Mus musculus Tbc1d9b TBC1 domain family member 9B

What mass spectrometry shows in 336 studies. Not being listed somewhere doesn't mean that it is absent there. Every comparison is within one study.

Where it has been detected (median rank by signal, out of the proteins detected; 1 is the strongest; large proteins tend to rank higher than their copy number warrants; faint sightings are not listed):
• circle of Willis — no. 390 of 4000 (1 study)
• visceral adipose tissue — no. 650 of 8700 (1 study)
• subcutaneous adipose tissue — no. 720 of 8700 (1 study)
• MIN6 cells — no. 930 of 8300 (1 study)
• liver sinusoidal endothelial cells — no. 950 of 6500 (1 study)
• liver endothelial cells — no. 820 of 4100 (1 study)
• cortical astrocytes — no. 1100 of 6500 (1 study)
• MH22a cells — no. 1100 of 6300 (1 study)
• alveolar macrophages — no. 910 of 4000 (1 study)
• glomeruli — no. 1600 of 9700 (1 study)
• retina — no. 1500 of 7300 (3 studies, 340 to 3500)
• peritoneal mast cells — no. 1200 of 4700 (1 study)
• forebrain — no. 1600 of 7600 (1 study)
• heart left ventricle — no. 1400 of 5000 (3 studies, 860 to 2800)
• nucleus accumbens — no. 1400 of 5400 (1 study)
• B16 cells — no. 1500 of 5600 (1 study)
• peritoneal macrophages — no. 1700 of 6800 (1 study)
• Th17 cells — no. 1700 of 6000 (1 study)
• midbrain — no. 1500 of 5100 (1 study)
• kidney glomerulus — no. 2100 of 8800 (1 study)
• fibroblasts — no. 2100 of 7900 (1 study)
• adipose tissue — no. 1900 of 6500 (1 study)
• gastrocnemius muscle — no. 1400 of 3400 (2 studies, 1100 to 1700)
• N9 microglia — no. 1900 of 6300 (1 study)
• thalamus — no. 2200 of 8800 (1 study)
• lung fibroblasts — no. 2000 of 7100 (1 study)
• bEnd.3 cells — no. 1800 of 5300 (2 studies, 1600 to 1900)
• peritoneal exudate cells — no. 1700 of 4700 (1 study)
• peripheral nerve — no. 1300 of 2900 (1 study)
• NSC-34 cells — no. 2000 of 6300 (1 study)
• mini-oocytes — no. 1900 of 6000 (1 study)
• brown adipose tissue — no. 1900 of 6000 (5 studies, 1300 to 3900)
• blood myeloid cells — no. 2000 of 6000 (1 study)
• late 1-cell embryo — no. 2000 of 5200 (2 studies, 1800 to 2100)
• AML cells — no. 2000 of 5600 (1 study)
• mast cells — no. 2200 of 6600 (1 study)
• ML-1 cells — no. 2300 of 7000 (1 study)
• skin fibroblasts — no. 2000 of 5400 (1 study)
• late 2-cell embryo — no. 2000 of 5200 (2 studies, 1800 to 2200)
• MII oocytes — no. 2000 of 5200 (2 studies, 1800 to 2200)
• blood basophils — no. 1700 of 3700 (1 study)
• podocytes — no. 2100 of 5500 (2 studies, 1900 to 2300)
• Paneth cells (Mus musculus with Salmonella enterica) — no. 1900 of 4600 (1 study)
• glomerular endothelial cells — no. 1800 of 4000 (1 study)
• blood progenitor cells — no. 2600 of 8300 (1 study)
• B16-F10 cells — no. 2500 of 7400 (1 study)
• NIH-3T3 cells — no. 2200 of 5700 (3 studies, 1700 to 4300)
• Paneth cells — no. 2000 of 4600 (1 study)
• Hoxb8-derived neutrophils — no. 1900 of 3900 (1 study)
• oocytes — no. 1900 of 3700 (3 studies, 1800 to 2700)
• embryo head — no. 2600 of 7400 (1 study)
• microglia — no. 2400 of 6000 (9 studies, middle half 2100 to 2900)
• tenocytes — no. 2500 of 6200 (1 study)
• mesangial cells — no. 1900 of 3500 (1 study)
• Hoxb8 progenitor cells — no. 2200 of 4800 (1 study)
• spinal cord stem cell cultures — no. 2300 of 4900 (1 study)
• heart — no. 2200 of 4700 (10 studies, middle half 1500 to 3100)
• B cells — no. 2700 of 6800 (2 studies, 2200 to 3100)
• nucleus pulposus — no. 2100 of 4300 (1 study)
• cerebral cortex — no. 2700 of 6700 (6 studies, 1100 to 4800)
• lung neutrophils — no. 2100 of 4000 (2 studies, 1900 to 2200)
• pancreatic islets — no. 2800 of 7200 (4 studies, 2100 to 3500)
• gonadal white adipocytes — no. 2900 of 7600 (1 study)
• pericytes — no. 2300 of 5000 (1 study)
• astrocytes — no. 2700 of 6800 (2 studies, 1900 to 3600)
• γδT17 cells — no. 2600 of 6100 (1 study)
• cortex — no. 2700 of 6700 (1 study)
• right atrium — no. 2500 of 5500 (2 studies, 2300 to 2600)
• spleen — no. 3000 of 7800 (8 studies, middle half 2700 to 4000)
• kidney — no. 2600 of 5900 (17 studies, middle half 2100 to 3100)
• bone marrow neutrophils — no. 2100 of 3800 (2 studies, 2000 to 2100)
• embryonic fibroblasts — no. 2700 of 6600 (12 studies, middle half 2100 to 4100)
• macrophages — no. 2500 of 5500 (2 studies, 1600 to 3400)
• dorsal root ganglion — no. 3000 of 7900 (3 studies, 1300 to 3400)
• Th2 cells — no. 2900 of 7200 (2 studies, 2300 to 3600)
• jejunum — no. 3000 of 7600 (2 studies)
• cultured microglia — no. 2900 of 7000 (1 study)
• lung — no. 2800 of 6300 (13 studies, middle half 2400 to 3300)
• sciatic nerve — no. 2800 of 6400 (5 studies, 890 to 3000)
• proximal colon — no. 2700 of 5900 (1 study)
• full-grown oocytes — no. 2200 of 3800 (2 studies, 2000 to 2300)
• hippocampus — no. 2700 of 5800 (17 studies, middle half 2300 to 3600)
• left atrium — no. 2600 of 5300 (2 studies, 2300 to 2800)
• thymus — no. 3200 of 7900 (2 studies, 2500 to 3800)
• E0771 cells — no. 2800 of 6000 (1 study)
• brain — no. 2800 of 6000 (25 studies, middle half 2200 to 3800)
• ileum — no. 2800 of 6100 (1 study)
• kidney tubules — no. 2800 of 6100 (2 studies, 2400 to 3200)
• epididymal white adipose tissue — no. 2700 of 5500 (4 studies, 2300 to 3200)
• distal colon — no. 2800 of 6000 (1 study)
• testis — no. 3100 of 7200 (5 studies, 1900 to 3300)
• prefrontal cortex — no. 2900 of 6200 (3 studies)
• small intestine — no. 3100 of 6900 (1 study)
• spinal cord macrophages — no. 3400 of 8400 (1 study)
• Hoxb8-derived macrophages — no. 2700 of 5100 (2 studies, 2400 to 3000)
• splenic red pulp macrophages — no. 3000 of 6400 (1 study)
• ovary — no. 3100 of 6900 (2 studies, 1900 to 4400)
• liver-recruited macrophages — no. 2600 of 4600 (1 study)
• gonadal adipose tissue — no. 3100 of 6400 (1 study)
• colon epithelial cells — no. 3300 of 7300 (2 studies, 2600 to 4000)
• liver — no. 2900 of 5700 (47 studies, middle half 2300 to 3500)
• calvarial osteoblasts — no. 2700 of 4800 (1 study)
• pancreas — no. 3200 of 7000 (3 studies, 1300 to 3400)
• lung tumor — no. 2900 of 5500 (1 study)
• spermatocytes — no. 3200 of 7000 (1 study)
• reprogrammed hepatocytes — no. 2400 of 3800 (1 study)
• bone marrow inflammatory monocytes — no. 3200 of 6700 (1 study)
• cardiomyocytes — no. 3000 of 5800 (2 studies, 2200 to 3700)
• glomerulus — no. 2800 of 5100 (4 studies, 2400 to 3600)
• cortical neurons — no. 3400 of 7700 (2 studies, 2800 to 4100)
• lineage-negative bone marrow cells — no. 2500 of 4000 (1 study)
• primary neurons — no. 3800 of 9200 (1 study)
• cerebellum — no. 3300 of 6700 (4 studies, 2400 to 3600)
• bone marrow-derived macrophages — no. 3200 of 6200 (7 studies, 1600 to 3600)
• spleen B cells — no. 3100 of 5900 (2 studies, 2600 to 3500)
• hypothalamus — no. 3300 of 6700 (4 studies, 2600 to 4000)
• LLC cells — no. 3000 of 5500 (1 study)
• spinal cord — no. 3000 of 5400 (2 studies, 2200 to 3700)
• right ventricle — no. 2800 of 4900 (3 studies, 2700 to 3400)
• sperm — no. 2600 of 4200 (1 study)
• soleus muscle — no. 2900 of 5100 (2 studies, 2300 to 3500)
• pancreatic epithelial cells — no. 3000 of 5400 (1 study)
• naive CD4+ T cells — no. 2500 of 3800 (1 study)
• subcutaneous white adipose tissue — no. 3200 of 6100 (3 studies, 2000 to 3300)
• preosteoclasts — no. 3100 of 5600 (1 study)
• iKras PDAC cells — no. 3000 of 5100 (1 study)
• bone marrow — no. 3600 of 7600 (2 studies)
• diaphragm — no. 3300 of 6100 (1 study)
• activated B cells — no. 3700 of 7800 (2 studies, 2800 to 4600)
• cytotoxic T cells — no. 3500 of 6800 (3 studies, 3400 to 3600)
• natural killer cells — no. 2900 of 4600 (2 studies, 2700 to 3100)
• cortico-hippocampal neurons — no. 2700 of 4000 (1 study)
• hematopoietic progenitor cells — no. 3500 of 6600 (1 study)
• immortalized bone marrow-derived macrophages — no. 2900 of 4400 (1 study)
• hepatocytes — no. 3800 of 7700 (2 studies, 3100 to 4500)
• left ventricle — no. 3000 of 4900 (4 studies, 2700 to 3500)
• T cells — no. 3600 of 6800 (2 studies)
• striatum — no. 3500 of 6100 (6 studies, 1800 to 4000)
• cardiac outflow tract — no. 3600 of 6200 (1 study)
• hippocampal neurons — no. 3900 of 7300 (2 studies, 3800 to 3900)
• Ba/F3 cells — no. 3300 of 5300 (2 studies, 3100 to 3600)
• brain endothelial cells — no. 3400 of 5500 (3 studies, 120 to 3600)
• RAW264.7 cells — no. 3500 of 5500 (2 studies, 3100 to 3800)
• CD8+ T cells — no. 4000 of 7200 (4 studies, 1800 to 4500)
• thoracic aorta — no. 4200 of 7900 (1 study)
• CD4+ T cells — no. 4100 of 7200 (4 studies, 2900 to 5100)
• somites — no. 4200 of 7500 (1 study)
• paw skin — no. 4100 of 6900 (2 studies, 4000 to 4100)
• anterior presomitic mesoderm — no. 4300 of 7500 (1 study)
• C2C12 cells — no. 3800 of 6100 (2 studies, 3000 to 4700)
• muscle stem cells — no. 3800 of 5800 (2 studies, 3000 to 4600)
• round spermatids — no. 4200 of 7000 (1 study)
• stomach — no. 4500 of 7700 (3 studies, 4400 to 5100)
• colon — no. 4900 of 8800 (3 studies, 3500 to 6400)
• spermatogonia — no. 4500 of 7300 (1 study)
• IMG microglial cells — no. 4700 of 7700 (2 studies, 4300 to 5100)
• BV-2 cells — no. 4800 of 8100 (1 study)
• posterior presomitic mesoderm — no. 4700 of 7400 (1 study)
• Hepa 1-6 cells — no. 4900 of 7800 (1 study)
• lymph node T cells — no. 4800 of 7000 (1 study)
• intestine — no. 5300 of 7800 (2 studies, 5100 to 5400)

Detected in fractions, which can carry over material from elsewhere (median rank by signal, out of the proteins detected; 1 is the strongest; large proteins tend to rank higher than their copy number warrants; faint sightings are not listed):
• primary myoblasts, cytoplasm — no. 1000 of 3800 (1 study)
• heart left ventricle, soluble fraction — no. 1300 of 5500 (1 study)
• bone marrow, cytoplasm — no. 1800 of 8000 (1 study)
• cerebral cortex, synaptoneurosomes — no. 2100 of 8600 (1 study)

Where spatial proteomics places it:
• cytoplasm (UniProt gives membrane) — liver

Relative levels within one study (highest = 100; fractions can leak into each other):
• late 1-cell embryo 100, late 2-cell embryo 93, MII oocytes 91, 4-cell embryo 83, down to blastocyst 33
• cultured microglia 100, microglia 97, BV-2 cells 29

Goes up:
• 50 nM rapamycin (40 h) vs DMSO in Ctu1 knockout cells — mouse EPP2 pancreatic cancer cells with doxycycline-induced Cas9 — 1.6x (n=5)
• 50 nM rapamycin (40 h) vs DMSO in Elp3 knockout cells — mouse EPP2 pancreatic cancer cells with doxycycline-induced Cas9 — 1.6x (n=5)
• SEKI melanoma xenograft cachexia vs tumour-free controls, females — liver of BALB/c nude mice — 1.6x (n=2)
• SEKI melanoma xenograft cachexia vs tumour-free controls, males — liver of BALB/c nude mice — 1.3x (n=2)
• Neisseria OMVs (50 µg/mL, 24 h) vs PBS — mouse macrophages in culture — 1.8x (n=3)
• beta-cell Vps41 knockout vs floxed control — pancreatic islets of female mice — 1.7x (n=3)
• zygotene vs leptotene spermatocytes — sorted male germ cells from mouse testis — 1.7x (n=3)
• high-fat diet vs control diet — subcutaneous white adipose tissue of adult male C57BL/6 mice — 1.6x (n=6)
• high-fat diet in low responders vs control diet — subcutaneous white adipose tissue of adult male C57BL/6 mice — 1.7x (n=5)
• Mov10l1 conditional knockout vs littermate control — testes of adult mice — 2x (n=5)

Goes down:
• LPS + IL-4 stimulation vs naive — primary B cells from mouse lymph nodes, activated in culture — 6x (n=3)
• activated vs naive — primary B cells from mouse lymph nodes — 2.7x (n=3)
• LPS and IL-4 (24 h) vs naive — CD19+ B cells sorted from lymph nodes of adult C57BL/6 mice — 2.1x (n=3)
• anti-CD40 (40 h) vs naive — B cells purified from lymph nodes of adult C57BL/6 mice — 1.7x (n=3)
• anti-CD40 + IL-4 (40 h) vs naive — B cells purified from lymph nodes of adult C57BL/6 mice — 2.5x (n=3)
• anti-IgM (40 h) vs naive — B cells purified from lymph nodes of adult C57BL/6 mice — 3.1x (n=3)
• anti-IgM + anti-CD40 (40 h) vs naive — B cells purified from lymph nodes of adult C57BL/6 mice — 2.9x (n=3); this study has 2 more such comparisons
• GATA-2 -77 enhancer mutant vs wild type — FACS-sorted blood progenitor cells from mice — 1.5x (n=3)
• wild-type C. rodentium-attached cells (6 dpi) vs uninfected — EpCAM+ colonic epithelial cells sorted from distal colon of C57BL/6 mice — 1.7x (n=3)
• CRM12 C. rodentium-attached cells (6 dpi) vs uninfected — EpCAM+ colonic epithelial cells sorted from distal colon of C57BL/6 mice — 1.6x (n=3)
• Clpp knockout plus Lonp1 knockdown vs control — immortalized mouse embryonic fibroblasts — quantified only in control (n=3)
• Lonp1 siRNA knockdown vs non-targeting siRNA, both in Clpp knockout cells — immortalized mouse embryonic fibroblasts — quantified only in CLPP KO (n=3)
• COX10 knockout vs wild type — gastrocnemius muscle of adult male mice — 1.6x (n=3)
• 48 h vs 0 h — mouse embryonic stem cell-derived gastruloids — quantified only in 0 h (n=3)
• 72 h vs 0 h — mouse embryonic stem cell-derived gastruloids — quantified only in 0 h (n=3)
• 96 h vs 0 h — mouse embryonic stem cell-derived gastruloids — quantified only in 0 h (n=3)
• LPS (6 h) vs untreated, in MARCKS knockout cells — immortalized mouse macrophages with CRISPR MARCKS knockout — 2x (n=3)
• wild-type Citrobacter rodentium infection vs uninfected — intestinal epithelial cells isolated from the colon of mice — 1.4x (n=2)
• Foxn1 overexpression vs GFP control, both in hypoxia — cultured mouse keratinocytes co-cultured with dermal fibroblasts — 1.6x
• HPRT1 DsiRNA lipid nanoparticles vs no lipid nanoparticles, LDLR knockout — liver of mice — 2.2x (n=3)

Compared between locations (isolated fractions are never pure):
• MoVes vs large EVs — extracellular vesicles from mouse 4T1 breast cancer cells — 17x lower (n=3)
• left atrium vs left ventricle — heart tissue of mice — 1.6x higher (n=3)
• right atrium vs right ventricle — heart tissue of mice — 1.6x higher (n=3)

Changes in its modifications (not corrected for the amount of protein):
• S1090 phosphorylation (Q5SVR0): dexamethasone vs untreated, both unstimulated — mouse 3T3-L1 adipocytes differentiated in culture — 1.8x lower (n=4)
• S1090 phosphorylation (Q5SVR0): 450 mOsm/l medium vs 350 mOsm/l control, both at 37 °C — quiescent primary lung fibroblasts from mice, grown to confluence in culture — 1.9x higher (n=2)
• S1090 phosphorylation (Q5SVR0): 32 °C vs 37 °C, both in 350 mOsm/l medium — quiescent primary lung fibroblasts from mice, grown to confluence in culture — 1.5x higher (n=2)
• S1155 phosphorylation (Q5SVR0): quizartinib (1.5 h) vs untreated — mouse Ba/F3 cells expressing FLT3-ITD with the insertion in the juxtamembrane domain — 3.2x higher (n=4)
• S1251 phosphorylation (Q5SVR0): JAK2 V617F vs wild-type JAK2, both untreated — mouse Ba/F3 pro-B cells expressing JAK2 — quantified only in V617F untreated (n=4)
• S997 phosphorylation (Q5SVR0): dexamethasone vs untreated, both insulin-stimulated — mouse 3T3-L1 adipocytes differentiated in culture — 2.5x lower (n=4)
• S997 phosphorylation (Q5SVR0): TNF vs untreated, both insulin-stimulated — mouse 3T3-L1 adipocytes differentiated in culture — 1.7x lower (n=4)
• S997 phosphorylation (Q5SVR0): dexamethasone vs untreated, both unstimulated — mouse 3T3-L1 adipocytes differentiated in culture — 2.1x lower (n=4)
• S997 phosphorylation (Q5SVR0): TNF vs untreated, both unstimulated — mouse 3T3-L1 adipocytes differentiated in culture — 2.3x lower (n=4)
• T1099 phosphorylation (Q5SVR0): BCNU and auranofin (2 h) vs untreated, both stimulated with insulin — 3T3-L1 adipocytes differentiated in culture from fibroblasts — 3.1x higher (n=4)
• T1099 phosphorylation (Q5SVR0): insulin stimulation vs no insulin, both untreated — 3T3-L1 adipocytes differentiated in culture from fibroblasts — quantified only in control insulin (n=4)
• T1099 phosphorylation (Q5SVR0): pilocarpine-induced status epilepticus vs mock treatment, both 4 h after, diazepam given to both — hippocampus of adult male C57BL/6N mice — 1.5x higher (n=4)
• T801 phosphorylation (Q5SVR0): high KCl (56 mM, 5 min) vs low KCl (5.6 mM, 5 min) — cultured hippocampal neurons from mouse embryos (DIV21) — 1.8x higher (n=4)